Synapsin-2 (SYN2) in Homo sapiens [Q92777]

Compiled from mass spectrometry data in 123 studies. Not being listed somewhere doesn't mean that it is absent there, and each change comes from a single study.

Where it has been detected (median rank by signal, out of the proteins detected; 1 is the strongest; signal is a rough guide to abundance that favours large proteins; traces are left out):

amygdala — no. 31 of 1700 (1 study)
middle temporal gyrus — no. 54 of 3200 (1 study)
CA1 region of hippocampus — no. 72 of 5300 (1 study)
temporal lobe — no. 66 of 3800 (1 study)
perirhinal cortex — no. 84 of 4900 (1 study)
entorhinal cortex — no. 90 of 4800 (1 study)
hippocampus — no. 85 of 4100 (4 studies, 66 to 180)
cerebral cortex — no. 100 of 5500 (5 studies, 41 to 200)
sensorimotor cortex — no. 98 of 3200 (1 study)
frontal cortex — no. 110 of 3500 (6 studies, 23 to 160)
dorsolateral prefrontal cortex — no. 110 of 2800 (1 study)
temporal cortex — no. 150 of 4800 (2 studies, 150 to 160)
parietal cortex — no. 160 of 3700 (1 study)
dentate gyrus — no. 180 of 4900 (1 study)
brain — no. 170 of 3800 (7 studies, 53 to 430)
prefrontal cortex — no. 120 of 1600 (3 studies, 57 to 210)
occipital cortex — no. 200 of 3800 (1 study)
cerebellum — no. 230 of 3700 (5 studies, 110 to 290)
white matter — no. 200 of 2600 (5 studies, 120 to 1000)
cerebellar cortex — no. 170 of 1500 (1 study)
substantia nigra — no. 280 of 3200 (4 studies, 84 to 650)
motor cortex — no. 270 of 3000 (1 study)
meninges — no. 250 of 2400 (1 study)
olfactory bulb — no. 290 of 3000 (2 studies, 140 to 440)
brain parenchyma — no. 190 of 570 (1 study)
glioblastoma tumor — no. 470 of 3100 (1 study)
Purkinje cells — no. 490 of 3400 (1 study)
iPSC-derived cortical neurons — no. 590 of 4600 (1 study)
pheochromocytoma cells — no. 670 of 3600 (1 study)
hippocampal graft (Homo sapiens with Mus musculus) — no. 1000 of 7600 (1 study)
medulla oblongata — no. 720 of 2900 (1 study)
high-grade glioma — no. 790 of 3500 (2 studies, 790 to 800)
WaGa cells (Homo sapiens with Merkel cell polyomavirus) — no. 1000 of 4200 (1 study)
brainstem — no. 1000 of 4000 (1 study)
spinal cord — no. 550 of 820 (1 study)
adrenal medulla — no. 990 of 2400 (1 study)
glioblastoma — no. 1400 of 4300 (2 studies, 1100 to 1600)
cerebrospinal fluid — no. 630 of 900 (1 study)
PeTa cells — no. 1300 of 3700 (1 study)
IMR-32 cells — no. 1200 of 3200 (1 study)
D283 Med cells — no. 2200 of 9600 (1 study)
iPSC-derived neurons — no. 2300 of 7500 (2 studies, 2300 to 2400)
Merkel cell carcinoma xenograft tumor (Homo sapiens with Mus musculus) — no. 3000 of 11000 (1 study)
cerebral organoids — no. 2300 of 6100 (3 studies, 2100 to 3400)
NB1 cells — no. 2800 of 8300 (2 studies, 1400 to 4200)
SK-N-BE(2) cells — no. 2500 of 6600 (2 studies, 2100 to 2900)
cortical organoids — no. 2300 of 4900 (3 studies, 560 to 2400)
MKL-1 cells (Homo sapiens with Merkel cell polyomavirus) — no. 2100 of 3900 (1 study)
right atrium — no. 2600 of 5200 (2 studies, 2400 to 2700)
premotor cortex — no. 2200 of 3700 (1 study)
SK-N-BE(2) cells (Homo sapiens with Human alphaherpesvirus 3) — no. 2800 of 5600 (1 study)
induced neurons — no. 3700 of 8700 (2 studies, 2500 to 4800)
iPSC-derived midbrain dopaminergic neurons — no. 3400 of 6800 (2 studies, 2000 to 4800)
COR-L24 cells — no. 4000 of 8500 (1 study)
lung — no. 4200 of 8800 (1 study)
SH-SY5Y cells — no. 4400 of 9400 (2 studies, 3500 to 5200)
midbrain organoids — no. 3600 of 6300 (1 study)
germinal vesicle oocytes — no. 3600 of 6000 (1 study)
medulloblastoma — no. 4300 of 8200 (1 study)
medulloblastoma tumor — no. 4400 of 8300 (1 study)
2-cell embryo — no. 3800 of 6100 (1 study)
GSC456 glioblastoma stem cells — no. 4300 of 7000 (1 study)
KCNR cells — no. 5000 of 8700 (1 study)
BE(2)-C cells — no. 4600 of 7400 (1 study)
HEK293T cells — no. 5000 of 7600 (1 study)
Mast97 cells — no. 5500 of 8700 (1 study)
induced pluripotent stem cells — no. 6600 of 9600 (1 study)

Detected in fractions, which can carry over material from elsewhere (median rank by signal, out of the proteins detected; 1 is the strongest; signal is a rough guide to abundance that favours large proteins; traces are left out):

caudate nucleus, extracellular vesicles — no. 26 of 840 (1 study)
hippocampus, extracellular vesicles — no. 31 of 870 (1 study)
prefrontal cortex, extracellular vesicles — no. 40 of 820 (1 study)
angular gyrus, Sarkosyl-soluble fraction — no. 110 of 4000 (1 study)
cerebral cortex, synaptosomes — no. 55 of 840 (1 study)
brain, total lysate — no. 69 of 1100 (1 study)
cerebral cortex, insoluble fraction — no. 76 of 1200 (1 study)
brain, extracellular vesicles — no. 110 of 2400 (2 studies, 63 to 160)
brain, extracellular matrix — no. 84 of 1200 (1 study)
frontal cortex, extracellular matrix — no. 83 of 900 (1 study)
frontal cortex, high-speed pellet — no. 110 of 1100 (1 study)
cerebral cortex, microvessels — no. 270 of 6100 (1 study)
brain microvessels, microvessels — no. 140 of 1600 (1 study)
cerebral cortex, synaptoneurosomes — no. 280 of 5400 (1 study)
brain, sarkosyl-insoluble fraction — no. 190 of 2500 (1 study)
frontal cortex, sarkosyl-insoluble fraction — no. 190 of 2100 (1 study)
frontal cortex, aggregate-depleted supernatant — no. 180 of 1500 (1 study)
white matter, extracellular vesicles — no. 280 of 3500 (1 study)
substantia nigra pars compacta, neuromelanin granules — no. 170 of 1200 (1 study)
prefrontal cortex, extracellular matrix — no. 96 of 350 (1 study)
cerebral cortex, sarkosyl-insoluble fraction — no. 240 of 1800 (1 study)
Brodmann area 39 cortex, sarkosyl-insoluble fraction — no. 200 of 1200 (1 study)
parietal cortex, extracellular matrix — no. 140 of 590 (1 study)
substantia nigra, synaptosomes — no. 190 of 1100 (1 study)
spinal cord, synaptoneurosomes — no. 460 of 5500 (1 study)
hippocampus, extracellular matrix — no. 140 of 500 (1 study)
middle frontal gyrus, membranes — no. 330 of 1700 (1 study)
angular gyrus, sarkosyl-insoluble fraction — no. 750 of 7500 (1 study)
hippocampus, lysis buffer extract — no. 580 of 4300 (1 study)
prefrontal cortex, large extracellular vesicles — no. 290 of 1100 (1 study)
substantia nigra, neuromelanin granules — no. 430 of 1800 (1 study)
hippocampus, RIPA buffer extract — no. 680 of 4200 (1 study)
brain white matter, myelin — no. 1100 of 4600 (1 study)
retina, lysis buffer extract — no. 1300 of 4400 (1 study)

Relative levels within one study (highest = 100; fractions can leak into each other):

right atrium 100, left atrium 17, left ventricle 7
COR-L24 cells 100, KYSE-270 cells 1

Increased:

day 70 vs day 0 of differentiation [human cerebral organoids derived from stem cells]: 1.6x (n=4)
day 120 vs day 0 of differentiation [human cerebral organoids derived from stem cells]: 2.2x (n=4)
cortical organoids (IDMA medium) vs undifferentiated iPSCs [10-week cortical organoids differentiated from human induced pluripotent stem cells vs human induced pluripotent stem cells (UCLiOO017-A-1 line)]: 32x (n=3)
cortical organoids (BrainPhys medium) vs undifferentiated iPSCs [10-week cortical organoids differentiated from human induced pluripotent stem cells vs human induced pluripotent stem cells (UCLiOO017-A-1 line)]: 12x (n=3)
YRDC knockdown vs control knockdown, both in high threonine medium [human GSC456 glioblastoma stem cells]: 1.4x (n=4)
Ngn2-induced neurons (18 days) vs hiPSCs [human hiPSC-derived Ngn2-induced neurons vs human hiPSCs]: 31x (n=2)
9 days of differentiation vs undifferentiated iPSCs [human iPSC-derived NGN2-induced glial-free excitatory neurons (igNeurons) differentiated from iPSCs]: 2.7x (n=3)
day 15 vs day 9 of differentiation [human iPSC-derived NGN2-induced glial-free excitatory neurons (igNeurons) differentiated from iPSCs]: 2.3x (n=3)
day 21 vs day 15 of differentiation [human iPSC-derived NGN2-induced glial-free excitatory neurons (igNeurons) differentiated from iPSCs]: 2.7x (n=3)
day 40 neurons vs undifferentiated iPSCs [human iPSC-derived NGN2-induced glial-free excitatory neurons (igNeurons) differentiated from iPSCs]: 46x (n=3)
day 7 of neuronal induction vs undifferentiated iPSCs [human iPSC-derived cells carrying doxycycline-inducible NGN2, cultured feeder-free]: 6.7x (n=3)
day 14 of neuronal induction vs undifferentiated iPSCs [human iPSC-derived cells carrying doxycycline-inducible NGN2, cultured feeder-free]: 11x (n=3)
day 14 of neuronal differentiation vs undifferentiated iPSCs [human KOLF2.1J iPSCs differentiated into neurons in culture]: 2.9x (n=5)
day 21 of neuronal differentiation vs undifferentiated iPSCs [human KOLF2.1J iPSCs differentiated into neurons in culture]: 8.6x (n=5)
day 28 of neuronal differentiation vs undifferentiated iPSCs [human KOLF2.1J iPSCs differentiated into neurons in culture]: 14x (n=5)
ALKAL2 with lorlatinib vs ALKAL2 alone, 24 h [human NB1 neuroblastoma cells]: 1.4x (n=2)
retinoic acid (7 days) vs vehicle [human SH-SY5Y neuroblastoma cells]: quantified only in RA 7 d (n=3)
differentiated vs undifferentiated, wild type [human SH-SY5Y neuroblastoma cells]: 2.7x (n=3)
retinoic acid in 10% FBS for 6 days vs undifferentiated [human SH-SY5Y neuroblastoma cells]: 2.5x (n=3)
day 60 vs day 40 [intact dorsal forebrain-enriched telencephalic organoids grown from human H9 embryonic stem cells]: 1.6x (n=3)
2% DMSO vs N2B27 medium without DMSO [human naive pluripotent stem cells differentiated in 2D culture toward trophectoderm]: 1.5x

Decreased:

development group (neonates and infants) vs children and adults [brain microvessels isolated from post-mortem human cortex]: 3.5x (n=10)
embryoid body differentiation vs undifferentiated stem cells [embryoid bodies differentiated from human H9 embryonic stem cells vs human H9 embryonic stem cells]: 1.6x (n=3)
embryoid body differentiation vs undifferentiated stem cells [embryoid bodies differentiated from human HS980 embryonic stem cells vs human HS980 embryonic stem cells]: 1.6x (n=3)
day 4 vs day 0 of neuronal differentiation [H9 human embryonic stem cells differentiating into induced neurons by NGN2 induction]: 1.6x (n=2)
day 6 vs day 0 of neuronal differentiation [H9 human embryonic stem cells differentiating into induced neurons by NGN2 induction]: 1.7x (n=2)
day 8 vs day 0 of neuronal differentiation [H9 human embryonic stem cells differentiating into induced neurons by NGN2 induction]: 1.4x (n=2)
day 10 vs day 0 of neuronal differentiation [H9 human embryonic stem cells differentiating into induced neurons by NGN2 induction]: 1.6x (n=2)
day 12 vs day 0 of neuronal differentiation [H9 human embryonic stem cells differentiating into induced neurons by NGN2 induction]: 1.4x (n=2)
day 17 of differentiation vs day 0 [human induced pluripotent stem cells differentiated into keratinocytes in culture]: quantified only in Day 0 (n=5)
day 3 of neuronal differentiation vs undifferentiated iPSCs [human KOLF2.1J iPSCs differentiated into neurons in culture]: 2x (n=5)
day 7 of differentiation vs day 0 iPSCs [human Ff-I01 iPSCs differentiated into hepatocyte-like cells in 2D culture]: 5.1x (n=3)
day 9 of differentiation vs day 0 iPSCs [human Ff-I01 iPSCs differentiated into hepatocyte-like cells in 2D culture]: 5.9x (n=3)
day 11 of differentiation vs day 0 iPSCs [human Ff-I01 iPSCs differentiated into hepatocyte-like cells in 2D culture]: 10x (n=3)
day 13 of differentiation vs day 0 iPSCs [human Ff-I01 iPSCs differentiated into hepatocyte-like cells in 2D culture]: 16x (n=3)
day 21 of differentiation vs day 0 iPSCs [human Ff-I01 iPSCs differentiated into hepatocyte-like cells in 2D culture]: 46x (n=3)
ALKAL2 (24 h) vs untreated [human NB1 neuroblastoma cells]: 1.5x (n=2)
MS chronic inactive lesion vs control white matter [laser-microdissected formalin-fixed post-mortem human brain tissue]: 4.6x (n=3)

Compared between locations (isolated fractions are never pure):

density fraction 7 (mitochondria-enriched EVs) vs fraction 4 (endo-lysosomal-enriched EVs) [extracellular vesicles isolated by density gradient from postmortem brain tissue of individuals with Alzheimer's disease]: 1.6x lower (n=8)
density fraction 8 vs fraction 1 [extracellular vesicles isolated by density gradient from postmortem brain tissue of individuals with Alzheimer's disease]: 1.7x lower (n=5)
isolated cerebral vessels vs bulk cortical tissue [cortical brain tissue of healthy adult humans]: 7.9x lower (n=4)
white matter vs cortex in control brain [laser-microdissected formalin-fixed post-mortem human brain tissue]: 14x lower (n=3)